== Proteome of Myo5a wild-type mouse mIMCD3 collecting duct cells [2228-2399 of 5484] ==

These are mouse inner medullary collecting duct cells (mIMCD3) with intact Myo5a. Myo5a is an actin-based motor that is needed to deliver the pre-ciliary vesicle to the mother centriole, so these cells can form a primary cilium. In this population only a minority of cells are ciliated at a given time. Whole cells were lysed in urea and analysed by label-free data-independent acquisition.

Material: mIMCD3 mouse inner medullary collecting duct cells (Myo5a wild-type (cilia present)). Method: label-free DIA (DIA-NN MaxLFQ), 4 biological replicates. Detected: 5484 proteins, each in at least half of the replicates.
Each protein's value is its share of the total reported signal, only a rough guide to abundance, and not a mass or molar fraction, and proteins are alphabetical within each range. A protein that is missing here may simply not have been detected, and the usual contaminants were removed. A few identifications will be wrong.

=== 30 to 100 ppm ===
gene_name,accession
Aarsd1,Q3THG9
Abcc1,O35379
Abcf3,Q8K268
Acbd3,Q8BMP6
Acy3,Q91XE4
Adh7,Q64437
Ap3m1,Q9JKC8
Aplp2,Q06335
Arhgef1,Q61210
Ascc1,Q9D8Z1
Atl2,Q6PA06
Atp6v1h,Q8BVE3
B3glct,Q8BHT6
Bud13,Q8R149
C1qbp,O35658
Ccdc43,Q9CR29
Cdc73,Q8JZM7
Cdk6,Q64261
Cdkn2aip,Q8BI72
Cdkn2aipnl,Q9D211
Chmp1b2,Q9CQD4
Cip2a,Q8BWY9
Cisd3,B1AR13
Clp1,Q99LI9
Cog7,Q3UM29
Cul2,Q9D4H8
Cyth2,P63034
Dnajc11,Q5U458
Dsn1,Q9CYC5
Dtnb,O70585
Dync1li2,Q6PDL0
Ech1,O35459
Echdc3,Q9D7J9
Eci2,Q9WUR2
Ehmt2,Q9Z148
Eif2b1,Q99LC8
Emb,P21995
Entpd5,Q9WUZ9
Epm2aip1,Q8VEH5
Eri1,Q7TMF2
Eri3,Q8C460
Evpl,Q9D952
FAM120A,Q6A0A9
Fhl3,Q9R059
Fnbp1l,Q8K012
Fnbp4,Q6ZQ03
Ftsj3,Q9DBE9
Fv4,P11370
Gabpa,Q00422
Gatc,Q8CBY0
Gcfc2,Q8BKT3
Gfm2,Q8R2Q4
Gigyf2,Q6Y7W8
Gla,P51569
Gmfb,Q9CQI3
Gnl1,P36916
Golga3,P55937
Gpx4,O70325
Gtf3c2,Q8BL74
Gtf3c4,Q8BMQ2
Hdhd5,Q91WM2
Hexa,P29416
Hs1bp3,Q3TC93
Hspa14,Q99M31
Huwe1,Q7TMY8
Iah1,Q9DB29
Ints10,Q8K2A7
IntS13,Q8QZV7
Ints4,Q8CIM8
Irf2bp2,E9Q1P8
Irgm1,Q60766
Klc3,Q91W40
Lamc2,Q61092
Larp1,Q6ZQ58
Las1l,A2BE28
Llgl1,Q80Y17
Lnpep,Q8C129
Lrch3,Q8BVU0
Magi3,Q9EQJ9
Man1a2,P39098
Man2b1,O09159
Mapre3,Q6PER3
Med16,Q6PGF3
Med8,Q9D7W5
Mettl16,Q9CQG2
Mettl26,Q9DCS2
Mfge8,P21956
Mia3,Q8BI84
Micu1,Q8VCX5
Mms19,Q9D071
Mphosph6,Q9D1Q1
Mrpl1,Q99N96
Mrpl48,Q8JZS9
Mrps2,Q924T2
Mrps7,Q80X85
Mtfr1,Q99MB2
Myo1d,Q5SYD0
Ndrg3,Q9QYF9
Ndufa7,Q9Z1P6
Ndufa9,Q9DC69
Ndufb3,Q9CQZ6
Ndufs7,Q9DC70
Nol9,Q3TZX8
Nsa2,Q9CR47
Nsd2,Q8BVE8
Nt5c,Q9JM14
Nub1,P54729
Nubp2,Q9R061
Numb,Q9QZS3
Osgep,Q8BWU5
Pak1ip1,Q9DCE5
Parp1,P11103
Parva,Q9EPC1
Pds5a,Q6A026
Pgrmc2,Q80UU9
Pkn2,Q8BWW9
Plrg1,Q922V4
Polr2h,Q923G2
Ppp4r1,Q8K2V1
Prmt3,Q922H1
Ptprj,Q64455
Q9D7E4,Q9D7E4
Rab23,P35288
Rab3gap2,Q8BMG7
Rab5a,Q9CQD1
Racgap1,Q9WVM1
Rai14,Q9EP71
Ranbp10,Q6VN19
Rfk,Q8CFV9
Riox2,Q8CD15
Rnaseh2c,Q9CQ18
Rnf20,Q5DTM8
Rpn2,Q9DBG6
Rpp40,Q8R1F9
Rprd2,Q6NXI6
Rras2,P62071
Rufy1,Q8BIJ7
Rwdd4,Q9CPR1
S100a16,Q9D708
Scrn2,Q8VCA8
Scyl2,Q8CFE4
Sdf2,Q9DCT5
Sdf4,Q61112
Sec62,Q8BU14
Sema3a,O08665
Shoc2,O88520
Slbp,P97440
Slc7a1,Q09143
Smarcd3,Q6P9Z1
Sparc,P07214
Ssr4,Q62186
Stxbp3,Q60770
Sub1,P11031
Syngr1,O55100
Thnsl1,Q8BH55
Tiprl,Q8BH58
Tmf1,B9EKI3
Tollip,Q9QZ06
Tra2a,Q6PFR5
Trappc2l,Q9JME7
Trappc9,Q3U0M1
Trip6,Q9Z1Y4
Tubgcp2,Q921G8
Txndc9,Q9CQ79
Ube2h,P62257
Ublcp1,Q8BGR9
Unc119b,Q8C4B4
Uqcc3,Q8K2T4
Washc5,Q8C2E7
Xpo7,Q9EPK7
Ybx3,Q9JKB3
Zng1,Q8VEH6